Large ribosomal subunit protein eL22 (MGAL_10B090182) in Mytilus galloprovincialis

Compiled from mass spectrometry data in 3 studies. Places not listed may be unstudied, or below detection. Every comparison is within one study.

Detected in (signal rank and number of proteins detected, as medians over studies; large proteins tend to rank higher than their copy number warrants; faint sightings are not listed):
oocytes	#630 of 2700 (1 study)
gill	#1300 of 3600 (1 study)
hemocytes	#750 of 1100 (1 study)